== Slc12a5, Solute carrier family 12 member 5, Rattus norvegicus [Q63633] ==

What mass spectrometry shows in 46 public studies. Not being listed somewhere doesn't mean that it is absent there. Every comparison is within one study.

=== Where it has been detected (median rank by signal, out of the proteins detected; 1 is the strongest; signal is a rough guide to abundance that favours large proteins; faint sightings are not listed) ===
medial amygdala: #150 of 4500 (1 study)
neocortex: #160 of 3300 (1 study)
cerebral cortex: #200 of 3900 (1 study)
medial prefrontal cortex: #230 of 4500 (1 study)
cerebellum molecular layer: #270 of 5100 (1 study)
hippocampus: #320 of 4200 (10 studies, middle half 230 to 360)
cerebellar white matter: #370 of 4900 (1 study)
frontal cortex: #410 of 5800 (2 studies, 170 to 650)
retina: #160 of 690 (1 study)
lateral septum: #370 of 3800 (1 study)
nucleus accumbens: #490 of 5900 (2 studies, 400 to 590)
spinal cord: #480 of 5500 (4 studies, 200 to 1100)
brain: #400 of 3200 (9 studies, middle half 240 to 420)
spinal dorsal horn: #350 of 1700 (1 study)
cortical neurons: #1700 of 4700 (1 study)
trigeminal ganglion: #1800 of 4800 (1 study)
cochlea: #1300 of 2000 (1 study)
bone marrow mesenchymal stromal cells: #3800 of 7300 (1 study)
neurointermediate lobe of pituitary: #4400 of 7800 (1 study)
INS-1E cells: #7000 of 10000 (1 study)

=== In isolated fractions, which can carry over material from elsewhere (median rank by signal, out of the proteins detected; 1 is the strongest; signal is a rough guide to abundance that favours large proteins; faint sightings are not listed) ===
cortical neurons, cell surface: #3 of 830 (1 study)
frontal cortex, synaptosomes: #110 of 6700 (1 study)
hippocampus, synaptoneurosomes: #190 of 3800 (1 study)
hippocampus, synaptosomes: #190 of 2100 (1 study)
striatum, membranes: #220 of 2400 (1 study)
cultured neurons, membranes: #240 of 2300 (1 study)

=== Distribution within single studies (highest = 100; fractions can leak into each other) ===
brain 100, spleen 2, kidney 1, lung 1, down to testis 1

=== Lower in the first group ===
thapsigargin 200 nM (16 h) vs untreated [rat INS-1E insulinoma cells]: 1.4× (n=2)
thapsigargin 200 nM (24 h) vs untreated [rat INS-1E insulinoma cells]: 1.5× (n=2)

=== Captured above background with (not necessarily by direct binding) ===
Flag-KCC2 pull-down vs PBS control [anti-Flag immunoprecipitates from cortex of adult rats]: 68× (n=3)

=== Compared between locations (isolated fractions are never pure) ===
synaptic vesicle fraction vs synaptosome fraction [Rattus norvegicus brain]: 9× lower (n=3)
brain vs liver [Rattus norvegicus]: quantified only in brain (n=3)
liver vs brain [Rattus norvegicus]: 48× lower (n=8, technical repeats)